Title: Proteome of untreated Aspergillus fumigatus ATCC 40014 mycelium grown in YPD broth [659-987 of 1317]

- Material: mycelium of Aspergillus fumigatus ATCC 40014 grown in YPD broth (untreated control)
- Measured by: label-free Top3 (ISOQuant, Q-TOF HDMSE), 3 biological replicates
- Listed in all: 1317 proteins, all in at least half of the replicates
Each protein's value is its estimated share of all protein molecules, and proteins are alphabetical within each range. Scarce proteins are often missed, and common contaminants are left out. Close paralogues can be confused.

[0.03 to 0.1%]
- af390-400 – O-methyltransferase af390-400
- AFUA_1G02890 – Deoxyuridine 5'-triphosphate nucleotidohydrolase
- AFUA_1G03970 – Eukaryotic translation initiation factor 5B
- AFUA_1G04950 – Serine/threonine-protein phosphatase
- AFUA_1G05040 – Protein mitochondrial targeting protein (Mas1)_ putative
- AFUA_1G06190 – Histone H4 arginine methyltransferase RmtA
- AFUA_1G08810 – Glycerol-3-phosphate dehydrogenase
- AFUA_1G09470 – alanine--glyoxylate transaminase
- AFUA_1G13195 – MICOS complex subunit MIC10
- AFUA_1G13330 – Arp2/3 complex subunit (Arp2)_ putative
- AFUA_1G13570 – Small nuclear ribonucleoprotein complex protein Nhp2_ putative
- AFUA_1G14290 – Small nuclear ribonucleoprotein (LSM7)_ putative
- AFUA_1G15050 – Hsp70 family chaperone Lhs1/Orp150_ putative
- AFUA_1G15900 – Importin beta-2 subunit_ putative
- AFUA_2G01920 – glutamine--tRNA ligase
- AFUA_2G03400 – Proteasome regulatory particle subunit (RpnK)_ putative
- AFUA_2G04610 – DUF967 domain protein
- AFUA_2G05500 – NADH dehydrogenase [ubiquinone] iron-sulfur protein 4_ mitochondrial
- AFUA_2G05650 – asparagine--tRNA ligase
- AFUA_2G06000 – NAD-specific glutamate dehydrogenase
- AFUA_2G06230 – Imidazole glycerol phosphate synthase hisHF
- AFUA_2G07410 – Pre-mRNA splicing factor (Srp1)_ putative
- AFUA_2G07520 – Leucine aminopeptidase 2
- AFUA_2G08950 – Isochorismatase family hydrolase_ putative
- AFUA_2G09830 – ARF GTPase activator (Glo3)_ putative
- AFUA_2G09910 – Fatty acid activator Faa4_ putative
- AFUA_2G10010 – Nonsense-mediated mRNA decay protein (Nmd5)_ putative
- AFUA_2G10420 – Branched-chain-amino-acid aminotransferase
- AFUA_2G11710 – Mob1 family protein
- AFUA_2G12470 – acetylornithine transaminase
- AFUA_2G14970 – Gamma-butyrobetaine hydroxylase subfamily_ putative
- AFUA_2G16400 – Translation initiation factor 4B
- AFUA_3G02370 – Short-chain dehydrogenase/reductase_ putative
- AFUA_3G03060 – Cell wall protein PhiA
- AFUA_3G05970 – Eukaryotic translation initiation factor 2A
- AFUA_3G06110 – Proteasome regulatory particle subunit (RpnC)_ putative
- AFUA_3G06140 – Cytoskeleton assembly control protein Sla2_ putative
- AFUA_3G07820 – Proteasome regulatory particle subunit Rpt1_ putative
- AFUA_3G08270 – Pyruvate dehydrogenase complex component Pdx1_ putative
- AFUA_3G10300 – Galactokinase
- AFUA_3G10400 – Dolichol-phosphate mannosyltransferase subunit 1
- AFUA_3G10740 – RAB GTPase Vps21/Ypt51_ putative
- AFUA_3G13910 – NADH dehydrogenase [ubiquinone] 1 beta subcomplex subunit 7
- AFUA_3G14470 – Pyridoxal-phosphate dependent enzyme_ putative
- AFUA_4G04190 – ATP synthase F0
- AFUA_4G04750 – NADH-ubiquinone oxidoreductase 21 kDa subunit_ putative
- AFUA_4G05910 – NADH-ubiquinone oxidoreductase 21 kDa subunit_ putative
- AFUA_4G06240 – Progesterone binding protein_ putative
- AFUA_4G06690 – Ribonucleoside-diphosphate reductase
- AFUA_4G06900 – asparagine synthase (glutamine-hydrolyzing)
- AFUA_4G07220 – KH domain protein
- AFUA_4G08040 – RAB GTPase Ypt5_ putative
- AFUA_4G08480 – 26S proteasome regulatory subunit RPN2
- AFUA_4G08660 – Dolichyl-diphosphooligosaccharide--protein glycosyltransferase subunit 2
- AFUA_4G09140 – Ornithine aminotransferase
- AFUA_4G09750 – 50S ribosomal protein L12
- AFUA_4G11190 – Kynurenine aminotransferase_ putative
- AFUA_4G11240 – Alpha-aminoadipate reductase
- AFUA_4G11310 – fructose-bisphosphatase
- AFUA_4G11910 – N-terminal acetyltransferase catalytic subunit (NAT1)_ putative
- AFUA_4G12830 – Vacuolar protein sorting-associated protein Vps5_ putative
- AFUA_5G01960 – Phosphate transporter (Pho88)_ putative
- AFUA_5G02030 – Cleavage and polyadenylation specific factor 5
- AFUA_5G02080 – NADH-ubiquinone oxidoreductase
- AFUA_5G02090 – UPF0047 domain protein
- AFUA_5G02320 – Nuclear pore complex protein Nup85
- AFUA_5G02360 – Vacuolar dynamin-like GTPase VpsA_ putative
- AFUA_5G02470 – 4-amino-5-hydroxymethyl-2-methylpyrimidine phosphate synthase
- AFUA_5G03570 – Mitochondrial large ribosomal subunit protein L1_ putative
- AFUA_5G05460 – Cytosine deaminase-uracil phosphoribosyltransferase fusion protein
- AFUA_5G06710 – Sugar phosphate phosphatase
- AFUA_5G07020 – Ribosome biogenesis ABC transporter Arb1_ putative
- AFUA_5G07050 – Proteasome regulatory particle subunit Rpt2_ putative
- AFUA_5G07300 – Probable electron transfer flavoprotein subunit beta
- AFUA_5G08270 – HAD superfamily hydrolase_ putative
- AFUA_5G09270 – ER membrane protein complex subunit 1
- AFUA_5G10490 – Amidase_ putative
- AFUA_5G10640 – Tyrosine--tRNA ligase
- AFUA_5G11230 – RAS small monomeric GTPase RasA
- AFUA_5G11430 – Quinone oxidoreductase_ putative
- AFUA_5G12130 – Rab small monomeric GTPase Rab7_ putative
- AFUA_6G02420 – Ubiquitin conjugating enzyme (UbcM)_ putative
- AFUA_6G02460 – Glucosamine 6-phosphate acetyltransferase_ putative
- AFUA_6G03670 – biotin synthase
- AFUA_6G04790 – Proteasome subunit alpha type
- AFUA_6G04800 – Lysine decarboxylase-like protein
- AFUA_6G05320 – Purine nucleoside phosphorylase
- AFUA_6G06350 – Proteasome subunit alpha type 3_ putative
- AFUA_6G06890 – KOW motif domain protein
- AFUA_6G07670 – Cytochrome c oxidase assembly protein cox15
- AFUA_6G08310 – proteasome endopeptidase complex
- AFUA_6G08630 – MICOS complex subunit
- AFUA_6G10380 – Cullin binding protein CanA_ putative
- AFUA_6G10610 – Ribose-5-phosphate isomerase
- AFUA_6G10830 – Serine/threonine-protein phosphatase
- AFUA_6G11380 – Mitochondrial import receptor subunit (Tom20)_ putative
- AFUA_6G13140 – 3_4-dihydroxy-2-butanone 4-phosphate synthase
- AFUA_6G13670 – Reticulon-like protein
- AFUA_7G01510 – SNARE domain protein
- AFUA_7G03970 – DUF7707 domain-containing protein
- AFUA_7G04500 – ATP phosphoribosyltransferase
- AFUA_8G05330 – Methylenetetrahydrofolate dehydrogenase
- AFUA_8G05580 – Acetyl-CoA hydrolase
- AFUA_8G05650 – Beta-flanking protein
- AFUA_m0520 – NADH-ubiquinone oxidoreductase chain 5
- alp1 – Alkaline protease 1
- cap1 – F-actin-capping protein subunit alpha
- cpa1 – Carbamoyl phosphate synthase arginine-specific small chain
- cpr2 – Peptidyl-prolyl cis-trans isomerase B
- dbp2 – ATP-dependent RNA helicase dbp2
- eglC – Probable glucan endo-1,3-beta-glucosidase eglC
- erg25B – Methylsterol monooxygenase erg25B
- erg6 – Sterol 24-C-methyltransferase erg6
- ftmOx1 – Verruculogen synthase
- gliT – Thioredoxin reductase gliT
- gua1 – GMP synthase [glutamine-hydrolyzing]
- mef1 – Elongation factor G, mitochondrial
- nhp6 – Non-histone chromosomal protein 6
- rvb1 – RuvB-like helicase 1
- sec13 – Protein transport protein sec13
- tim50 – Mitochondrial import inner membrane translocase subunit tim50

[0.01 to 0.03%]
- adi1 – Acireductone dioxygenase
- AFUA_1G01680 – Branched-chain amino acid aminotransferase
- AFUA_1G02540 – Actin cytoskeleton-regulatory complex protein END3
- AFUA_1G03490 – Epimerase/dehydratase family protein_ putative
- AFUA_1G03740 – Glutamate carboxypeptidase_ putative
- AFUA_1G04680 – NifU-related protein
- AFUA_1G04890 – Translocon protein Sec61beta_ putative
- AFUA_1G05060 – Uroporphyrinogen decarboxylase
- AFUA_1G05560 – GTP binding protein_ putative
- AFUA_1G06310 – SWI-SNF complex subunit (BAF60b)_ putative
- AFUA_1G06370 – Ankyrin repeat protein
- AFUA_1G06660 – CBS domain protein
- AFUA_1G06680 – VHS domain protein
- AFUA_1G06820 – Uncharacterized protein
- AFUA_1G07520 – D-xylose 1-dehydrogenase (NADP(+)_ D-xylono-1_5-lactone-forming)
- AFUA_1G08790 – Exportin KapK
- AFUA_1G08980 – UPF0160 domain protein MYG1_ putative
- AFUA_1G09020 – Nuclear pore complex protein (SonA)_ putative
- AFUA_1G09170 – Protein kinase activator (Mob2)_ putative
- AFUA_1G09770 – La domain family
- AFUA_1G09810 – PUA RNA binding domain protein_ putative
- AFUA_1G09840 – Mitochondrial inner membrane translocase subunit TIM44_ putative
- AFUA_1G10700 – Proteasome regulatory particle subunit (Nas6)_ putative
- AFUA_1G10850 – Ubiquitin-like modifier SUMO_ putative
- AFUA_1G11120 – Pru domain-containing protein
- AFUA_1G12000 – Nuclear and cytoplasmic polyadenylated RNA-binding protein pub1
- AFUA_1G12650 – acetyl-CoA C-acyltransferase
- AFUA_1G14850 – short-chain 2-methylacyl-CoA dehydrogenase
- AFUA_1G15390 – DUF1014 domain protein
- AFUA_1G15820 – Fatty acid hydroxylase_ putative
- AFUA_1G17120 – Translation elongation factor eEF-1B gamma subunit_ putative
- AFUA_2G01220 – GTP cyclohydrolase II_ putative
- AFUA_2G01710 – GPI anchored protein_ putative
- AFUA_2G01750 – Methionine aminopeptidase 2-2
- AFUA_2G02530 – non-specific serine/threonine protein kinase
- AFUA_2G04910 – proteasome endopeptidase complex
- AFUA_2G04940 – KH domain RNA binding protein
- AFUA_2G04980 – Tyrosine decarboxylase_ putative
- AFUA_2G05740 – Cell division control protein 42 homolog
- AFUA_2G05790 – Dolichyl-diphosphooligosaccharide--protein glycosyltransferase subunit 1
- AFUA_2G07600 – Signal recognition particle receptor subunit beta
- AFUA_2G07620 – Cystathionine beta-synthase
- AFUA_2G08750 – Endonuclease
- AFUA_2G08970 – Thiamine biosynthetic bifunctional enzyme_ putative
- AFUA_2G08990 – Eukaryotic translation initiation factor 5_ putative
- AFUA_2G11540 – Very-long-chain 3-oxoacyl-CoA reductase
- AFUA_2G11860 – Uncharacterized protein
- AFUA_2G12180 – Lectin family integral membrane protein_ putative
- AFUA_2G14370 – Uncharacterized protein
- AFUA_2G15070 – 26S proteasome regulatory subunit S5A
- AFUA_2G15490 – TPR domain protein
- AFUA_2G15500 – Sm protein F
- AFUA_3G00340 – Mannan endo-1_6-alpha-mannosidase
- AFUA_3G00680 – Amine oxidase
- AFUA_3G01340 – DUF636 domain protein
- AFUA_3G02620 – Phenol hydroxylase_ putative
- AFUA_3G02630 – Class I SAM-dependent methyltransferase
- AFUA_3G03020 – Phosphoglucomutase_ putative
- AFUA_3G04150 – enoyl-[acyl-carrier-protein] reductase
- AFUA_3G05390 – Protein-L-isoaspartate O-methyltransferase
- AFUA_3G05650 – Alpha_alpha-trehalose-phosphate synthase subunit Tps2_ putative
- AFUA_3G05730 – Nicotinate-nucleotide pyrophosphorylase [carboxylating]
- AFUA_3G06190 – Cytochrome c oxidase subunit VIa_ putative
- AFUA_3G06420 – DsDNA-binding protein PDCD5_ putative
- AFUA_3G06590 – deoxyribose-phosphate aldolase
- AFUA_3G07150 – Succinate-semialdehyde dehydrogenase_ putative
- AFUA_3G07360 – Mitochondrial metallochaperone Sco1_ putative
- AFUA_3G07900 – Cell surface spherulin 4-like protein_ putative
- AFUA_3G07980 – MGS207 protein
- AFUA_3G08420 – Cystathionine beta-synthase (Beta-thionase)_ putative
- AFUA_3G09990 – Uncharacterized protein
- AFUA_3G10490 – DNA damage response protein (Dap1)_ putative
- AFUA_3G10610 – Altered inheritance of mitochondria protein 21
- AFUA_3G10700 – Actin-related protein 2/3 complex subunit 5
- AFUA_3G11280 – chitinase
- AFUA_3G11370 – Large ribosomal subunit protein mL49
- AFUA_3G12560 – Allantoicase Alc_ putative
- AFUA_3G12620 – Acyl-CoA:6-aminopenicillanic-acid-acyltransferase_ putative
- AFUA_3G14530 – Lipase/esterase family protein_ putative
- AFUA_3G14540 – Heat shock protein Hsp30/Hsp42_ putative
- AFUA_3G14665 – Uncharacterized protein
- AFUA_3G14710 – Toxin biosynthesis proten (Fum3)_ putative
- AFUA_4G02790 – Carbon-nitrogen family hydrolase_ putative
- AFUA_4G03950 – Cystathionine beta-lyase MetG
- AFUA_4G04410 – 3-hydroxybutyryl-CoA dehydrogenase_ putative
- AFUA_4G04810 – Rab GTPase SrgA_ putative
- AFUA_4G05950 – Glutaredoxin Grx5_ putative
- AFUA_4G06870 – N-glycosyl-transferase
- AFUA_4G07030 – Uncharacterized protein
- AFUA_4G07190 – Ornithine carbamoyltransferase_ mitochondrial
- AFUA_4G07590 – CAAX prenyl protease
- AFUA_4G07740 – Small nuclear ribonucleoprotein SmB_ putative
- AFUA_4G08170 – Succinate-semialdehyde dehydrogenase
- AFUA_4G09090 – Thioredoxin_ putative
- AFUA_4G09810 – NAD-dependent epimerase/dehydratase domain-containing protein
- AFUA_4G10010 – Hsp90 chaperone protein kinase-targeting subunit
- AFUA_4G10240 – Small nuclear ribonucleoprotein Sm D3
- AFUA_4G10790 – ribose-phosphate diphosphokinase
- AFUA_4G11300 – V-type proton ATPase subunit a
- AFUA_4G11530 – Intermembrane space AAA protease IAP-1
- AFUA_4G12600 – Phosphoribosylaminoimidazole carboxylase
- AFUA_4G13410 – 37S ribosomal protein Rsm24_ putative
- AFUA_4G13530 – Trehalase
- AFUA_4G13950 – GNAT family acetyltransferase_ putative
- AFUA_4G13990 – Uncharacterized protein
- AFUA_4G14190 – Uncharacterized protein
- AFUA_5G01860 – Actin-related protein 2/3 complex subunit 3
- AFUA_5G02230 – Actin interacting protein 2
- AFUA_5G02480 – Glycogen [starch] synthase
- AFUA_5G03260 – Endosomal cargo receptor (Erp3)_ putative
- AFUA_5G03480 – Methylenetetrahydrofolate reductase
- AFUA_5G03500 – alpha-glucosidase
- AFUA_5G05550 – Class V myosin (Myo4)_ putative
- AFUA_5G05590 – Aspartokinase
- AFUA_5G05820 – homoserine kinase
- AFUA_5G05950 – BAR adaptor protein RVS161_ putative
- AFUA_5G06430 – 50S ribosomal subunit L7_ putative
- AFUA_5G06610 – Glutathione synthetase
- AFUA_5G06960 – Tetratricopeptide repeat domain-containing protein
- AFUA_5G08970 – Dolichyl-diphosphooligosaccharide--protein glycosyltransferase subunit WBP1
- AFUA_5G09610 – cysteine--tRNA ligase
- AFUA_5G10120 – NRPS-like enzyme_ putative
- AFUA_5G10650 – pyridoxal 5'-phosphate synthase
- AFUA_5G11040 – Pantoate--beta-alanine ligase
- AFUA_5G11760 – Porphobilinogen deaminase
- AFUA_5G12210 – G protein complex beta subunit SfaD
- AFUA_5G12250 – Posttranscriptional regulation nuclease (Mkt1)_ putative
- AFUA_5G12780 – Kelch repeat protein
- AFUA_5G12790 – 3-hydroxyisobutyryl-CoA hydrolase
- AFUA_5G13040 – Translation initiation factor eIF2B subunit delta
- AFUA_5G13130 – Chorismate mutase
- AFUA_5G14330 – 12-oxophytodienoate reductase_ putative
- AFUA_5G14770 – Pyrroline-5-carboxylate reductase
- AFUA_6G02260 – DUF1690 domain-containing protein
- AFUA_6G02370 – Actin-related protein 2/3 complex subunit 4
- AFUA_6G02380 – Ubiquitin carboxyl-terminal hydrolase
- AFUA_6G02520 – Eukaryotic translation initiation factor 4C
- AFUA_6G02780 – Acyl-protein thioesterase 1
- AFUA_6G02870 – Uncharacterized protein
- AFUA_6G02960 – NADH-ubiquinone oxidoreductase 105 kDa subunit
- AFUA_6G03520 – Short-chain dehydrogenase/reductase family protein_ putative
- AFUA_6G03770 – Aldehyde dehydrogenase
- AFUA_6G04010 – Chromosome segregation protein Cse1_ putative
- AFUA_6G06450 – Proteasome subunit beta
- AFUA_6G06500 – Actin-related protein 2/3 complex subunit
- AFUA_6G06580 – Phosphomannomutase
- AFUA_6G06840 – Ribosomal protein YMR-31
- AFUA_6G07910 – PH domain protein
- AFUA_6G08920 – Assimilatory sulfite reductase
- AFUA_6G09140 – Oxidoreductase_ short-chain dehydrogenase/reductase family
- AFUA_6G09160 – E2 ubiquitin-conjugating enzyme
- AFUA_6G10470 – Zinc finger protein ZPR1
- AFUA_6G12770 – Proteasome regulatory particle subunit (RpnI)_ putative
- AFUA_6G12820 – Mitogen-activated protein kinase
- AFUA_6G13420 – Ubiquitin-like protein DskB_ putative
- AFUA_6G13740 – NAD dependent epimerase/dehydratase
- AFUA_6G14330 – 5-oxo-L-prolinase_ putative
- AFUA_6G14340 – Glucooligosaccharide oxidase_ putative
- AFUA_7G01230 – DnaJ domain protein
- AFUA_7G01590 – Cystathionine gamma-synthase
- AFUA_7G02570 – NIMA-interacting protein TinC
- AFUA_7G04650 – Proteasome subunit beta
- AFUA_7G05380 – Endoplasmic reticulum protein
- AFUA_7G05510 – RSC complex subunit (RSC8)_ putative
- AFUA_7G05970 – mRNA transport regulator (Mtr10)_ putative
- AFUA_8G02840 – Dynamin-like GTPase Dnm1_ putative
- AFUA_8G03990 – 116 kDa U5 small nuclear ribonucleoprotein component
- AFUA_8G04340 – Cystathionine gamma-lyase
- AFUA_8G04570 – PWWP domain protein
- AFUA_8G04730 – Dipeptidyl-peptidase V
- AFUA_8G04960 – Small nuclear ribonucleoprotein G
- AFUA_8G05140 – Oxidoreductin
- AFUA_8G05530 – Fumarate reductase Osm1_ putative
- AFUA_8G06550 – Carbonic anhydrase
- arp4 – Actin-related protein 4
- btgE – Probable beta-glucosidase btgE
- COQ5 – 2-methoxy-6-polyprenyl-1_4-benzoquinol methylase_ mitochondrial
- COQ6 – Ubiquinone biosynthesis monooxygenase COQ6_ mitochondrial
- cpyA – Carboxypeptidase Y homolog A
- creD – Probable HECT-type ubiquitin ligase-interacting protein creD
- cym1 – Presequence protease, mitochondrial
- dbp5 – ATP-dependent RNA helicase dbp5
- dhh1 – ATP-dependent RNA helicase dhh1
- erg13A – Hydroxymethylglutaryl-CoA synthase erg13A
- erg2 – C-8 sterol isomerase erg2
- erg5 – C-22 sterol desaturase erg5
- erg9 – Squalene synthase erg9
- fal1 – ATP-dependent RNA helicase fal1
- fetC – Iron transport multicopper oxidase fetC
- fpr2 – FK506-binding protein 2
- fsqB – Amino acid oxidase fsqB
- fsqE – ABC-type transporter fsqE
- hom2 – Aspartate-semialdehyde dehydrogenase
- idi1 – Isopentenyl-diphosphate delta-isomerase idi1
- jip5 – WD repeat-containing protein jip5
- LSM1 – U6 snRNA-associated Sm-like protein LSm1
- lys4 – Homoaconitase, mitochondrial
- mpdA – Mannitol-1-phosphate 5-dehydrogenase
- mri1 – Methylthioribose-1-phosphate isomerase
- nmt1 – Glycylpeptide N-tetradecanoyltransferase
- ppoA – Psi-producing oxygenase A
- rcf1 – Respiratory supercomplex factor 1, mitochondrial
- rse1 – Pre-mRNA-splicing factor rse1
- sakA – Mitogen-activated protein kinase sakA
- sidA – L-ornithine N(5)-monooxygenase
- svf1 – Ceramide-binding protein svf1
- tim13 – Mitochondrial import inner membrane translocase subunit tim13
- ypkA – Serine/threonine protein kinase ypkA